**XELAEV_18017873mg (Tubulin alpha chain) in Xenopus laevis**

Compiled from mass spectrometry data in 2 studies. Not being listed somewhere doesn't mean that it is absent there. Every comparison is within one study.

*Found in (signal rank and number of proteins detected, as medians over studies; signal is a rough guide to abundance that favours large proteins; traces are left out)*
- D11 blastomere	no. 140 of 430 (1 study)

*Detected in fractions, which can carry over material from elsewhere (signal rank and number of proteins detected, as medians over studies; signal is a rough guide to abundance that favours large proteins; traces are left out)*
- D11 blastomere, aspirated subcellular portion	no. 81 of 1200 (1 study)

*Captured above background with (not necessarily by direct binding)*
- SCAI-C antibody pull-down vs control IgG, in antibody pull-downs from Xenopus laevis egg extract: quantified only in SCAI-C (n=4)